# Positive-mode lipid profile of human plasma after recovery from mild COVID-19

Fasting blood plasma was taken from adults who had fully recovered from a mild acute COVID-19 infection. Lipids were extracted with cold methanol/ethanol and measured by reversed-phase liquid chromatography with positive-mode electrospray and high-resolution mass spectrometry. This ionization mode favours choline-containing lipids such as phosphatidylcholines, lysophosphatidylcholines and sphingomyelins.

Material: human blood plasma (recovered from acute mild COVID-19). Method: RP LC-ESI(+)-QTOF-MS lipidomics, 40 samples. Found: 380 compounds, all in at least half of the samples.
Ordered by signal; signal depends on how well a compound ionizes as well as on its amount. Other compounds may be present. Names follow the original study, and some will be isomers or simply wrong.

1. PC 16:0/18:2
2. PC 18:0/18:2
3. PC 18:1/18:1
4. PC 16:0/20:4
5. PC O-36:3 or PC P-36:2
6. PC O-36:5 or PC P-36:4
7. PC 16:0/22:6
8. PC O-38:5 or PC P-38:4
9. SM 18:1;O2/16:0
10. PC 18:0/20:4
11. PE 16:0/20:4
12. PC O-16:0_18:2
13. PC 16:0_20:3
14. PC 18:2_18:1
15. PC 18:1/18:2
16. LPC 16:0/0:0
17. PE O-41:6 or PE P-41:5
18. PE 18:1/20:4
19. LPC 18:2/0:0
20. PC 18:0_18:1
21. LPC 18:0/0:0
22. LPC 18:1/0:0
23. PC O-36:4 or PC P-36:3
24. SM 18:1;O2/24:2
25. SM 18:2;O2/24:1
26. PC O-36:2 or PC P-36:1
27. PC O-18:0_18:2
28. PC 20:1_18:2
29. SM 41:3;O2
30. SM 18:1;O2/22:0
31. SM 18:1;O2/22:1
32. SM 18:2;O2/22:0
33. LPC 16:0
34. PC O-38:4 or PC P-38:3
35. LPC 20:4
36. PC 16:0/22:5
37. PC 18:1_20:4
38. PC O-38:6 or PC P-38:5
39. LPE 22:6
40. SM 18:1;O2/18:0
41. PC 13:0_22:6
42. PC 18:1/18:4
43. SM 18:2;O2/16:0
44. PC 16:0/16:0
45. PE 16:0/22:6
46. PC O-34:3 or PC P-34:2
47. PE O-38:7 or PE P-38:6
48. LPC 18:2
49. SM 16:1;O2/22:0 or SM 18:1;O2/20:0
50. SM 18:1;O2/18:1
51. LPC 0:0/18:1
52. LPC 18:3
53. PC O-40:6 or PC P-40:5
54. PC 16:0_22:4
55. PC 18:0/22:5
56. Carnitine
57. PC O-18:0/20:4
58. LPC 0:0/18:0
59. SM 18:1;O2/14:0
60. PC 18:2/18:2
61. PC O-16:0_18:1
62. SM 18:2;O2/23:0
63. SM 19:1;O2/22:1
64. SM 18:2;O2/20:0
65. SM 18:0;O2/24:1
66. SM 18:1;O2/24:0
67. HexCer 18:1;O2/23:0
68. PC 18:0_18:4
69. LPC 20:3
70. HexCer 18:1;O2/22:0
71. LPC 22:6
72. LPE 0:0/18:1
73. SM 18:1;O2/23:0
74. SM 18:0;O2/16:0
75. PC O-16:0_20:4
76. PC O-40:7 or PC P-40:6
77. SM 18:1;O2/19:0
78. PC 14:0_16:0
79. PC O-40:5 or PC P-40:4
80. PC O-44:6 or PC P-44:5
81. LPE 20:4
82. LPE 22:5
83. PE 42:9
84. PC 16:1_18:2
85. LPC 16:1
86. PE O-38:6 or PE P-38:5
87. SM 18:1;O2/15:0
88. PC 18:0_20:3
89. PC 20:3_20:4
90. PC 18:0/22:4
91. PE O-38:5 or PE P-38:4
92. PC 16:0/18:3
93. PC 14:0_18:2
94. PI 18:0_20:4
95. PC 16:0_16:1
96. PC 18:2/20:4
97. PC O-36:6 or PC P-36:5
98. PC O-41:11 or PC P-41:10
99. SM 18:1;O2/17:0
100. SM 19:1;O2/16:0
101. SM 18:0;O2/22:0
102. PC O-44:5 or PC P-44:4
103. PC 18:0_16:0
104. PC 40:5
105. DG 36:3
106. SM 18:2;O2/18:0
107. PC O-32:1 or PC P-32:0
108. PE O-18:0_20:4
109. SM 37:1;O3
110. LPC 14:0
111. CAR 10:0
112. PE O-40:7 or PE P-40:6
113. PC 18:1/20:1
114. PC O-37:5 or PC P-37:4
115. PC O-18:0_20:3
116. PC O-35:4 or PC P-35:3
117. PC 18:1_20:3
118. PC 18:1/22:6
119. PC O-16:0/16:0
120. Cer 18:1;O2/24:1
121. Cer 18:2;O2/24:0
122. PC 16:1/20:4
123. LPC 17:0/0:0
124. PE O-36:5 or PE P-36:4
125. SM 18:2;O2/25:0
126. PC 18:0/20:1
127. DG 36:2
128. LPC 20:5
129. TG 54:3
130. PC 39:6
131. LPC O-16:1
132. LPC 15:0/0:0
133. CAR 10:1
134. LPC O-18:1
135. MG 20:2
136. HexCer 20:2;O2/22:0
137. CAR 16:0
138. PC 16:0_24:4
139. PI 18:0_18:1
140. LPC O-16:0
141. DG 34:1
142. Cer 18:0;O2/24:1
143. PC 14:0_20:4
144. PI 18:1_18:1
145. PC O-35:5 or PC P-35:4
146. PI 18:0_18:2
147. PC 18:0/22:6
148. PE 40:9
149. PC O-42:6 or PC O-42:5
150. PC O-36:1 or PC P-36:0
151. CAR 12:1
152. Cer 18:1;O2/22:0
153. TG 52:2
154. SM 19:1;O2/18:0
155. LPC 0:0/17:0
156. SM 18:0;O2/18:0
157. Cer 18:2;O2/22:0
158. Cer 18:1;O2/22:1
159. TG 52:3
160. PC 18:1_22:5
161. HexCer 18:1;O2/16:0
162. TG 17:0_18:0_18:1
163. SM 40:3
164. PI 18:0_20:3
165. CAR 8:0
166. PC O-41:10 or PC P-41:9
167. SM 18:2;O2/22:1
168. LPC 22:5/0:0
169. PE O-38:3 or PE P-38:2
170. TG 54:5
171. PC 18:2/18:3
172. DG 34:2
173. CAR 12:0
174. Cer 18:1;O2/16:0
175. Cer 18:1;O2/23:1
176. PC 14:0_22:6
177. SM 18:1;O2/21:0
178. SM 18:2;O2/14:0
179. PC 16:1_22:6
180. PE O-40:8 or PE P-40:7
181. PE O-40:6 or PE P-40:5
182. PC 37:3
183. PE O-42:6 or PE P-42:5
184. LPC 20:2/0:0
185. PE O-40:5 or PE P-40:4
186. TG 54:4
187. SM 16:1;O2/23:0
188. Cer 18:2;O2/23:0
189. PC O-37:8 or PC P-37:7
190. LPC 20:1/0:0
191. PC 35:3
192. SM 18:2;O2/24:2
193. PC 16:3_18:0
194. PE O-40:9 or PE P-40:8
195. SM 16:0;O2/26:4
196. CAR 14:2
197. TG 50:1
198. PE O-38:4 or PE P-38:3
199. TG 52:4
200. Cer 18:1;O2/23:0
201. PI 16:0_20:4
202. SM 18:1;O2/25:0
203. PE O-34:3 or PE P-34:2
204. HexCer 18:1;O2/24:0
205. CAR 16:1
206. MG 20:3
207. PC 39:4
208. TG 48:0
209. PC 18:2_20:5
210. PC 42:8
211. PC 42:10
212. PE O-38:8 or PE P-38:7
213. TG 50:2
214. DG 36:4
215. PE O-36:4 or PE P-36:3
216. PC O-34:0
217. TG 46:0
218. PC 19:0_18:1
219. SM 18:2;O2/18:1
220. PC O-46:8 or PC P-46:7
221. TG 53:3
222. PC O-44:4 or PC P-44:3
223. SM 18:2;O2/20:1
224. TG 38:0
225. SM 42:1;3O
226. PC O-32:2 or PC P-32:1
227. TG 54:2
228. PC 18:0/18:0
229. SM 18:1;O2/12:0
230. TG 56:6
231. LPC 22:4/0:0
232. TG 52:1
233. PC 16:1_14:0
234. MG 18:2
235. PE 18:0/20:4
236. PC O-42:4
237. PC O-30:0
238. PC O-42:7 or PC P-42:6
239. PE O-36:6 or PE P-36:5
240. TG 44:0
241. PC O-30:1 or PC P-30:0
242. TG 14:0_18:2_18:3
243. PC 40:3
244. TG 18:0_18:1_20:3
245. LPC 20:0/0:0
246. PE 18:0/18:1
247. LPC 0:0/20:0
248. SM 34:1;O3
249. SM 18:1;O2/26:1
250. Cer 18:1;O2/20:0
251. PC O-33:6 or PC P-33:5
252. CAR 11:1
253. SM 18:0;O2/14:0
254. Cer 18:1;O2/25:1
255. TG 40:0
256. SM 18:0;O2/20:0
257. TG 50:0
258. PC 20:0_20:2
259. TG 50:3
260. TG 48:1
261. LPE 18:2/0:0
262. PE 16:0/18:2
263. TG 47:0
264. TG 54:1
265. PC 42:5
266. TG 36:0
267. PI 18:0_22:6
268. Cer 18:1;O2/25:0
269. PC 42:4
270. PI 18:1_20:4
271. PC O-37:1 or PC P-37:0
272. TG 52:0
273. PI 16:0_22:5
274. PI 18:1/18:2
275. PI 16:0_20:3
276. PE O-36:2 or PE P-36:1
277. TG 48:2
278. PE 16:0/18:1
279. LPC 0:0/20:2
280. Cer 18:1;O2/18:0
281. Cer 18:1;O2/16:1
282. TG 52:5
283. MG 16:4
284. PS 20:4_21:2
285. TG 38:1
286. PI 16:0_18:2
287. PC O-46:7 or PC P-46:6
288. SM 18:2;O2/15:0
289. PI 32:0
290. TG 42:0
291. PC 20:4_20:4
292. PE O-36:3 or PE P-36:2
293. LPE 18:0/0:0
294. TG 46:1
295. CAR 9:0
296. TG 18:0_18:0_20:4
297. CAR 8:1
298. TG 40:1
299. TG 16:0_18:2_22:5
300. PC 19:0_18:2
301. PE 18:0/18:2
302. TG 17:0_18:1_18:1
303. PC O-39:9 or PC P-39:8
304. PC 31:1
305. TG 56:3
306. PC O-34:2 or PC P-34:1
307. PC O-47:12 or PC P-47:11
308. CAR 11:0
309. LPE 16:0/0:0
310. PC O-37:9 or PC P-37:8
311. LPE 0:0/18:2
312. TG 49:1
313. TG 18:2_22:5_16:1
314. TG 49:0
315. TG 44:1
316. PC O-39:7 or PC P-39:6
317. TG 54:7
318. TG 18:0_18:1_20:4
319. PE O-42:7 or PE P-42:6
320. TG 42:1
321. PC O-37:10 or PC P-37:9
322. DG 32:1
323. TG 14:0_15:0_18:1
324. PC O-39:10 or PC P-39:9
325. TG 18:1_20:1_18:2
326. PI 16:0_22:6
327. TG 51:2
328. PI 18:0_22:5
329. TG 46:2
330. TG 4:0_16:0_18:1
331. PI 16:0_18:1
332. PC 37:6
333. NAE 14:0
334. TG 48:3
335. Cer 18:1;O2/20:1
336. PC 18:0_18:3
337. LPC 22:4
338. TG 50:4
339. DG 38:5
340. DG 16:0_20:4
341. TG 17:1_18:1_18:3
342. PC 33:3
343. TG 45:1
344. TG 56:8
345. DG 38:4
346. Cer 18:0;O2/22:0
347. TG 40:2
348. Cer 18:1;O2/26:1
349. TG 15:0_15:1_17:1
350. CAR 5:0
351. TG 15:0_18:1_18:4
352. TG 51:0
353. LPE O-18:1
354. TG 51:3
355. LPE O-16:1
356. DG 16:1_18:2
357. TG 56:7
358. TG 44:2
359. TG 42:2
360. Cer 18:0;O2/24:0
361. TG 52:6
362. CAR 2:0
363. NAE 16:0
364. PI 16:0_16:1
365. TG 18:2_18:1_16:3
366. Cer 18:0;O2/23:0
367. SM 18:1;O2/26:0
368. LPE 0:0/18:0
369. SM 34:0;O3
370. Cer 18:0;O2/16:0
371. PC O-43:2 or PC P-43:1
372. LPE O-18:2
373. CAR 14:1
374. PS 18:1_21:2
375. LPE 0:0/16:0
376. TG 18:1_20:4_20:5
377. DG 18:2_18:3
378. Cer 20:1;O2/24:0
379. TG 18:1_20:4_20:3
380. Cer 18:0;O2/25:0

Phosphatidylcholines carrying palmitic or stearic acid paired with linoleic, oleic or arachidonic acid, or two oleic acids, lead the list, followed by ether-linked (plasmalogen-type) PCs, sphingomyelin 18:1;O2/16:0 and lysophosphatidylcholines. This is the typical make-up of lipoprotein surface lipids in human plasma. Many entries are given only as sums or as ether/plasmalogen alternatives, so the exact fatty acid composition is not resolved.